# Bile acids in stool of vehicle-treated mice

Stool from control mice in a study of antibiotic effects on gut bile acids was analysed with a targeted bile acid panel. Bile acids reaching the feces have passed through the bacteria-rich large intestine. There, microbes strip the taurine from liver-derived bile acids and convert them into secondary forms such as deoxycholic, lithocholic, omega-muricholic and hyodeoxycholic acids.

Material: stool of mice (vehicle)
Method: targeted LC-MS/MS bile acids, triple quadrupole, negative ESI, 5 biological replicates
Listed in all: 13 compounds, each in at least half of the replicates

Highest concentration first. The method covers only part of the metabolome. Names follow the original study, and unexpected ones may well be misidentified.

Omega-muricholic acid [found in 4 of 5]
Deoxycholic acid [found in 4 of 5]
Hyodeoxycholic acid [found in 4 of 5]
beta-Muricholic acid
alpha-Muricholic acid [found in 4 of 5]
Lithocholic acid
Taurodeoxycholic acid
Glycolithocholic acid [found in 4 of 5]
Tauroursodeoxycholic acid or Taurohyodeoxycholic acid [found in 4 of 5]
Taurolithocholic acid
Glycohyodeoxycholic acid or Glycoursodeoxycholic acid
Glycochenodeoxycholic acid
Glycodeoxycholic acid

The leading bile acids are omega-muricholic, deoxycholic and hyodeoxycholic acids, all products of microbial metabolism, followed by beta-muricholic acid. Lithocholic acid also appears. Taurine-conjugated muricholic acids were not in the panel.